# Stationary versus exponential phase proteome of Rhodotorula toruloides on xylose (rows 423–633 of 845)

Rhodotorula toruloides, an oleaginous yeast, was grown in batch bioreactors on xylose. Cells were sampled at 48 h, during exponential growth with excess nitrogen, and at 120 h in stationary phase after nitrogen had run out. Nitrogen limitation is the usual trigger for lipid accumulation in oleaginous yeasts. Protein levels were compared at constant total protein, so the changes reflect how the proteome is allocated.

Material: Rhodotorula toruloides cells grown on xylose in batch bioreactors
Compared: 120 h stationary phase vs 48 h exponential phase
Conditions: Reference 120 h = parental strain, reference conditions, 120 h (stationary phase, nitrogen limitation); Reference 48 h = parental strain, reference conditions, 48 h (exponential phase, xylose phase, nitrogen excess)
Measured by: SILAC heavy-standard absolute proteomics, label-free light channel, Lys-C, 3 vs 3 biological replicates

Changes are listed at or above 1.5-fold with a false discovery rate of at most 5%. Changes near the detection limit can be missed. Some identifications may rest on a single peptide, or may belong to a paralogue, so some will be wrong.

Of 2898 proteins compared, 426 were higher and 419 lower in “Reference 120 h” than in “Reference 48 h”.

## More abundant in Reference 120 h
Symbol	Description	Factor	Consistent replicates	q
RHTO_02071	DSS1/SEM1 family protein	2-fold	3/3	0.009
RHTO_05351	F-box domain-containing protein	2-fold	3/3	0.05
RHTO_08033	Protein YOP1	2-fold	3/3	0.0004
RHTO_05491	Short-chain dehydrogenase/reductase SDR family protein	2-fold	3/3	0.001
RHTO_07025	Trp repressor binding protein	1.9-fold	3/3	2e-05
RHTO_06331	Actin cytoskeleton protein	1.9-fold	3/3	5e-06
RHTO_01338	Profilin	1.9-fold	3/3	5e-06
RHTO_04994	Glycoside Hydrolase Family 13 protein	1.9-fold	3/3	5e-06
RHTO_07480	Phosphoenolpyruvate carboxykinase (ATP)	1.9-fold	3/3	0.0001
RHTO_04663	Phosphatase activator	1.9-fold	3/3	0.0002
RHTO_06581	Multifunctional beta-oxidation protein	1.9-fold	3/3	1e-05
RHTO_02549	Rho guanyl-nucleotide exchange factor	1.9-fold	3/3	0.05
RHTO_07486	Thioredoxin	1.9-fold	3/3	0.002
RHTO_00216	H/ACA ribonucleoprotein complex subunit 3	1.9-fold	3/3	0.0002
RHTO_05641	Crossover junction endonuclease MUS81	1.9-fold	3/3	0.007
RHTO_07497	Zinc finger, C3HC-like protein	1.9-fold	3/3	0.02
RHTO_03399	Phosphatidylserine decarboxylase	1.9-fold	3/3	6e-06
RHTO_01468	Vesicle-associated membrane protein 7	1.9-fold	2/2	0.004
RHTO_04656	Serine/threonine protein kinase	1.9-fold	3/3	7e-05
RHTO_04589	Peptide-methionine (R)-S-oxide reductase	1.9-fold	3/3	1e-05
RHTO_04463	Phosphoketolase	1.9-fold	3/3	6e-06
RHTO_00582	Histone chaperone domain CHZ domain protein	1.9-fold	3/3	0.001
RHTO_03046	Fructose-1,6-bisphosphatase I	1.9-fold	3/3	6e-06
RHTO_07835	Protein phosphatase 2c	1.9-fold	3/3	0.0002
RHTO_05895	Ubiquitin carboxyl-terminal hydrolase	1.9-fold	3/3	0.0005
RHTO_02497	Hmg20b-like protein	1.9-fold	3/3	6e-05
RHTO_03618	Aspartic-type endopeptidase	1.9-fold	3/3	0.008
RHTO_07730	Glucooligosaccharide oxidase	1.9-fold	3/3	0.02
RHTO_05148	Phosphatidylglycerol/phosphatidylinositol transfer protein, Npc2p	1.9-fold	3/3	0.01
RHTO_04595	Proteophosphoglycan ppg1	1.9-fold	3/3	7e-06
RHTO_00058	Long-chain acyl-CoA synthetase	1.9-fold	3/3	0.0005
RHTO_01238	Endophilin-A	1.9-fold	3/3	0.002
RHTO_08118	Uncharacterized protein	1.9-fold	2/2	0.03
RHTO_05241	Uncharacterized protein	1.9-fold	3/3	0.005
RHTO_01545	Calcium-activated chloride channel family protein	1.9-fold	3/3	0.007
RHTO_06900	Metallo-beta-lactamase domain containing protein	1.9-fold	3/3	0.0003
RHTO_03457	von Willebrand factor, type A domain containing protein	1.9-fold	3/3	6e-06
RHTO_04543	Aldehyde dehydrogenase	1.9-fold	3/3	7e-05
RHTO_06902	BolA domain protein	1.9-fold	2/2	0.004
RHTO_04212	NmrA family transcriptional regulator	1.9-fold	3/3	6e-05
RHTO_05838	Aldehyde dehydrogenase (NAD)	1.8-fold	3/3	9e-06
RHTO_03783	Phosphatidyl-N-methylethanolamine N-methyltransferase	1.8-fold	3/3	0.0002
RHTO_01677	Memo-related protein	1.8-fold	3/3	0.008
RHTO_02766	mRNA cap guanine-N7 methyltransferase	1.8-fold	2/2	0.003
RHTO_02852	Double-strand siRNA ribonuclease	1.8-fold	2/2	0.02
RHTO_05260	Xanthine dehydrogenase/oxidase	1.8-fold	3/3	0.005
RHTO_07718	NAD-specific glutamate dehydrogenase	1.8-fold	3/3	2e-05
RHTO_08169	Moybdenum cofactor oxidoreductase	1.8-fold	3/3	0.02
RHTO_01921	Metallo-beta-lactamase domain containing protein	1.8-fold	3/3	0.01
RHTO_02092	Nuclear protein	1.8-fold	3/3	0.04
RHTO_03255	Two-component response regulator	1.8-fold	3/3	0.002
RHTO_02974	V-type H+-transporting ATPase subunit A	1.8-fold	3/3	7e-06
RHTO_02512	ADP-ribose pyrophosphatase	1.8-fold	3/3	0.0003
RHTO_03714	von Willebrand factor, type A domain containing protein	1.8-fold	3/3	0.04
RHTO_04302	Dephospho-CoA kinase	1.8-fold	3/3	0.0009
RHTO_06338	Oxidoreductase,Oxoglutarate/iron-dependent oxygenase family	1.8-fold	3/3	0.007
RHTO_00855	Heterokaryon incompatibility Het-C family protein	1.8-fold	3/3	3e-05
RHTO_00395	Transcription regulator HTH, APSES-type	1.8-fold	3/3	0.05
RHTO_01610	Pyruvate kinase	1.8-fold	3/3	7e-06
RHTO_02273	Glycerol-3-phosphate dehydrogenase	1.8-fold	3/3	3e-05
RHTO_02277	Protein phosphatase PP2A regulatory subunit B	1.8-fold	3/3	7e-05
RHTO_00948	Alpha/beta hydrolase, epoxide hydrolase-like protein	1.8-fold	3/3	0.03
RHTO_01932	DNA-directed RNA polymerase subunit	1.8-fold	3/3	0.02
RHTO_04931	DNA-directed RNA polymerase subunit beta	1.8-fold	3/3	0.001
RHTO_06069	Peptidyl-prolyl cis-trans isomerase	1.8-fold	3/3	4e-05
RHTO_06974	Aminotransferase, classes I and II	1.8-fold	3/3	0.009
RHTO_06789	Iron/copper transporter Atx1	1.8-fold	3/3	0.0009
RHTO_06415	Cytochrome c oxidase subunit	1.8-fold	3/3	2e-05
RHTO_00404	CCR4-NOT transcriptional complex subunit CAF120	1.8-fold	3/3	0.0002
RHTO_07522	Phytase	1.8-fold	3/3	0.009
RHTO_07311	Nuclear GTP-binding protein	1.8-fold	3/3	0.0002
RHTO_06407	TEA domain family protein	1.8-fold	3/3	0.003
RHTO_01605	Cytochrome c oxidase, subunit VIa	1.8-fold	2/2	0.02
RHTO_04549	Translation initiation factor eIF-1	1.8-fold	3/3	4e-05
RHTO_05377	Short-chain dehydrogenase/reductase SDR family protein	1.8-fold	3/3	0.0002
RHTO_02969	Short-chain dehydrogenase/reductase SDR family protein	1.8-fold	3/3	9e-05
RHTO_04708	Iron-containing alcohol dehydrogenase	1.8-fold	3/3	0.001
RHTO_04031	Actin regulatory protein	1.8-fold	3/3	0.002
RHTO_00646	1-phosphatidylinositol-4-phosphate 5-kinase	1.8-fold	2/2	0.007
RHTO_04986	Protein phosphatase inhibitor 2	1.7-fold	2/2	0.008
RHTO_07799	Exopolyphosphatase	1.7-fold	3/3	0.009
RHTO_02508	HD domain containing protein	1.7-fold	3/3	0.0006
RHTO_04421	SERF family protein	1.7-fold	3/3	1e-05
RHTO_07939	6-phosphogluconolactonase	1.7-fold	3/3	3e-05
RHTO_02034	Translation Initiation factor eIF-4e-like domain protein	1.7-fold	3/3	0.0006
CIA1	Probable cytosolic iron-sulfur protein assembly protein 1	1.7-fold	2/2	0.04
RHTO_01608	Fungal specific transcription factor	1.7-fold	3/3	0.0001
RHTO_03890	Acyl-coenzyme A oxidase	1.7-fold	3/3	0.003
RHTO_01311	Hydroxyacid-oxoacid transhydrogenase	1.7-fold	3/3	0.0004
RHTO_02047	5-aminolevulinate synthase	1.7-fold	3/3	0.002
RHTO_01160	NTP_transf_9 domain-containing protein	1.7-fold	3/3	2e-05
RHTO_06876	DUF2423 domain-containing protein	1.7-fold	3/3	0.0005
RHTO_07695	Hit-like protein involved in cell-cycle regulation	1.7-fold	3/3	0.0001
RHTO_01225	Phospholipid binding protein	1.7-fold	3/3	0.001
RHTO_07168	Heat shock factor (HSF)-type transcription factor	1.7-fold	3/3	0.004
RHTO_03484	Fasciclin domain containing protein	1.7-fold	3/3	0.02
RHTO_04750	Vacuolar protein sorting-associated protein VPS13	1.7-fold	3/3	0.002
RHTO_01254	Rho GTPase activation protein domain containing protein	1.7-fold	3/3	0.003
RHTO_02384	Glutaredoxin	1.7-fold	3/3	6e-05
RHTO_08048	Glycoside hydrolase, family 5	1.7-fold	3/3	0.003
RHTO_01203	Metacaspase CasA	1.7-fold	3/3	0.001
RHTO_03335	Fps/Fes/Fer/CIP4-like and SAFF domain-containing protein	1.7-fold	3/3	0.0006
RHTO_07729	Ribonucloprotein	1.7-fold	3/3	0.0005
RHTO_01603	Vacuolar transporter chaperone 4	1.7-fold	3/3	0.0002
RHTO_04121	Transcription elongation factor B, polypeptide 1	1.7-fold	2/2	0.006
RHTO_07803	Heat shock protein/chaperonin	1.7-fold	3/3	0.0004

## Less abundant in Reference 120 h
Gene name	Protein name	Factor	Consistent replicates	q
RHTO_00955	Ribosome biogenesis large subunit GTPase 1	1.8-fold	3/3	0.0002
RHTO_00125	Small subunit ribosomal protein S17	1.8-fold	3/3	0.0001
RHTO_06199	Ribosomal protein/NADH dehydrogenase domain-containing protein	1.8-fold	3/3	3e-05
RHTO_00084	Integral membrane protein	1.8-fold	2/2	0.03
RHTO_03298	Acetolactate synthase	1.8-fold	3/3	7e-06
RHTO_00535	Ribosomal protein S35, mitochondrial protein	1.8-fold	3/3	0.009
RHTO_00822	Protein of pyridoxal phosphate phosphatase-related family	1.8-fold	3/3	0.0003
RHTO_05777	Mitochondrial metallopeptidase	1.8-fold	2/2	0.01
RHTO_03374	U3 small nucleolar RNA-associated protein 10	1.8-fold	3/3	0.002
RHTO_04540	Saccharopine dehydrogenase (NADP+, L-glutamate forming)	1.8-fold	3/3	1e-05
RHTO_00462	Calnexin	1.8-fold	3/3	1e-05
RHTO_00142	Pre-mRNA-splicing factor ATP-dependent RNA helicase PRP16	1.8-fold	3/3	0.004
RHTO_00007	3-methylcrotonyl-CoA carboxylase beta subunit	1.8-fold	3/3	0.0005
RHTO_05756	50S ribosomal protein l17	1.8-fold	3/3	0.0001
RHTO_08045	Branched-chain-amino-acid aminotransferase	1.8-fold	3/3	0.0002
RHTO_05523	C-signal	1.8-fold	3/3	2e-05
RHTO_01914	Large subunit ribosomal protein L14	1.8-fold	3/3	3e-05
RHTO_07600	50S ribosomal protein L35	1.8-fold	2/2	0.0008
RHTO_05833	EXTL2-like UDP-GlcNAc:heparan alpha-N-acetylhexosaminyltransferase	1.8-fold	3/3	0.02
RHTO_04588	Mitochondrial import inner membrane translocase subunit TIM44	1.8-fold	3/3	0.0007
RHTO_04045	3-hydroxy-3-methylglutaryl coenzyme A reductase	1.8-fold	3/3	0.005
RHTO_03406	D-lactaldehyde dehydrogenase	1.8-fold	3/3	1e-05
RHTO_03030	Sit4-associated protein	1.8-fold	2/2	0.009
RHTO_06933	Sphingolipid C9-methyltransferase	1.8-fold	3/3	3e-05
RHTO_03038	Replication protein A subunit	1.8-fold	3/3	7e-05
RHTO_05526	Proteophosphoglycan ppg4	1.8-fold	2/2	0.001
RHTO_02616	O-acetylhomoserine aminocarboxypropyltransferase	1.8-fold	3/3	0.0008
RHTO_02470	Mitochondrial chaperone BCS1	1.8-fold	2/2	0.02
RHTO_03068	Rsm24p	1.8-fold	3/3	0.0001
RHTO_05546	Importin beta-2 subunit	1.8-fold	3/3	7e-05
RHTO_04852	Peptide hydrolase	1.8-fold	3/3	0.0008
RHTO_01784	3-hydroxyisobutyrate dehydrogenase	1.8-fold	3/3	4e-05
RHTO_03733	Importin subunit beta-1	1.8-fold	3/3	0.0005
RHTO_04574	Dynein light chain	1.8-fold	3/3	7e-05
TIF34	Eukaryotic translation initiation factor 3 subunit I	1.8-fold	3/3	8e-06
GET3		1.8-fold	3/3	0.001
RHTO_02569	Heat shock 70kDa protein 1/8	1.8-fold	3/3	8e-06
RHTO_02822	Nuclear control of ATPase protein	1.8-fold	3/3	0.006
PSD1	Phosphatidylserine decarboxylase proenzyme 1, mitochondrial	1.8-fold	3/3	0.02
RHTO_03367	Uncharacterized protein	1.8-fold	3/3	0.005
RHTO_01759	50S ribosomal subunit l30	1.8-fold	3/3	8e-05
RHTO_08097	Aspartate kinase	1.8-fold	3/3	0.0005
RHTO_05534	3,4-dihydroxy-2-butanone 4-phosphate synthase	1.8-fold	3/3	0.001
RHTO_01093	Mitochondrial import inner membrane translocase subunit TIM8	1.8-fold	3/3	0.0004
RHTO_00115	Serine/threonine kinase 25	1.8-fold	3/3	0.03
RHTO_04067	Eukaryotic polypeptide chain release factor 3	1.8-fold	3/3	1e-05
RHTO_04098	Thioesterase family protein	1.8-fold	3/3	0.002
RHTO_05301	Ribosomal protein	1.8-fold	3/3	1e-05
RHTO_06410	Inorganic phosphate transporter	1.8-fold	3/3	0.0001
RHTO_02546	Aldo-keto reductase	1.8-fold	3/3	0.0006
RHTO_06288	ABC metal ion transporter, putative	1.8-fold	3/3	0.005
RHTO_00678	L-serine dehydratase	1.8-fold	3/3	0.007
RHTO_05684	DnaJ family protein	1.8-fold	3/3	0.0002
RHTO_00152	Threonyl-trna synthetase	1.8-fold	3/3	1e-05
RHTO_04447	Phenylalanyl-tRNA synthetase alpha chain	1.7-fold	3/3	0.0003
RHTO_01796	ATP-binding cassette, sub-family F, member 3	1.7-fold	3/3	0.01
RHTO_04225	Oxoglutarate dehydrogenase (Succinyl-transferring)	1.7-fold	3/3	0.002
RHTO_04786	T-complex protein 1 subunit theta	1.7-fold	3/3	9e-06
PRT1	Eukaryotic translation initiation factor 3 subunit B	1.7-fold	3/3	3e-05
RHTO_05883	T-complex protein 1 subunit eta	1.7-fold	3/3	9e-06
RHTO_03109	2-isopropylmalate synthase	1.7-fold	3/3	9e-06
RHTO_06464	Glutathione S-transferase	1.7-fold	2/2	0.007
RHTO_03678	DNA-directed RNA polymerase	1.7-fold	3/3	0.002
RHTO_08083	Stress responsive A/B barrel domain containing protein	1.7-fold	3/3	0.0001
RHTO_00230	50S ribosomal protein l27	1.7-fold	2/2	0.03
RHTO_08154	Allantoicase	1.7-fold	3/3	0.03
RHTO_05958	Enoyl reductase	1.7-fold	3/3	0.006
RHTO_04580	Nuclear export protein noc3	1.7-fold	2/2	0.04
RHTO_03646	Glycerol-3-phosphate-acyltransferase	1.7-fold	3/3	0.008
RHTO_06035	Lysine--tRNA ligase	1.7-fold	3/3	1e-05
RHTO_01443	Peptide alpha-N-acetyltransferase	1.7-fold	3/3	5e-05
RHTO_00196	Nucleotide exchange factor SIL1	1.7-fold	3/3	0.0001
COQ5	2-methoxy-6-polyprenyl-1,4-benzoquinol methylase, mitochondrial	1.7-fold	3/3	0.004
RHTO_00556	Pyridoxine 4-dehydrogenase	1.7-fold	3/3	3e-05
RHTO_03722	Mitochondrial 40S ribosomal protein MRP2	1.7-fold	3/3	0.0002
RHTO_06473	Nuclear pore complex protein Nup155	1.7-fold	3/3	0.0005
RHTO_04951	Translation initiation factor eIF-4F	1.7-fold	3/3	9e-05
RHTO_00376	Protein of heat shock protein Hsp72 family	1.7-fold	2/2	0.001
RHTO_05090	Eukaryotic translation initiation factor 3 subunit CLU1/TIF31	1.7-fold	3/3	0.0001
RHTO_07754	Serine/threonine-protein kinase RIO1	1.7-fold	3/3	0.002
RHTO_02923	Mitochondrial ribosomal protein subunit S27	1.7-fold	3/3	0.0002
RHTO_02219	Signal recognition particle binding protein	1.7-fold	3/3	0.01
RHTO_06802	Salicylate hydroxylase	1.7-fold	3/3	0.002
RHTO_05438	Aromatic ring-opening dioxygenase	1.7-fold	3/3	0.0003
RHTO_01444	RNA-binding protein	1.7-fold	3/3	0.01
RHTO_07465	Ubiquitin-protein ligase E3 C	1.7-fold	2/2	0.02
RHTO_05993	Glutamate-5-semialdehyde dehydrogenase	1.7-fold	3/3	0.0003
RHTO_00564	NAD dependent oxidoreductase	1.7-fold	3/3	0.01
RHTO_02930	Proteophosphoglycan 5	1.7-fold	3/3	0.002
RHTO_02270	Protein disulfide-isomerase A6	1.7-fold	3/3	0.002
RHTO_06137	SCP160 protein	1.7-fold	3/3	7e-05
RHTO_05338	Pumilio RNA binding protein	1.7-fold	3/3	0.001
RHTO_08051	GET complex, subunit GET2	1.7-fold	2/2	0.02
RHTO_06233	Peptide alpha-N-acetyltransferase Nat2	1.7-fold	3/3	0.03
RHTO_04141	Thyroid adenoma-associated protein-like protein	1.7-fold	3/3	0.003
RHTO_00027	T-complex protein 1 subunit gamma	1.7-fold	3/3	4e-05
RHTO_01199	Zinc finger, CCHC-type protein	1.7-fold	2/2	0.005
RHTO_02881	T-complex protein 1 subunit delta	1.7-fold	3/3	4e-05
RHTO_00615	T-complex protein 1 subunit epsilon	1.7-fold	3/3	8e-05
RHTO_04624	Mitoc_mL59 domain-containing protein	1.7-fold	3/3	0.0002
RHTO_04644	Fumarylacetoacetate hydrolase family protein	1.7-fold	3/3	0.02
RHTO_05962	Aryl-alcohol dehydrogenase	1.7-fold	3/3	6e-05
RHTO_01947	CTP synthase	1.6-fold	3/3	1e-05
RHTO_08116	TPR and SET domain containing protein	1.6-fold	3/3	0.003
RHTO_07354	Translation initiation factor eIF-2 alpha subunit	1.6-fold	3/3	0.0001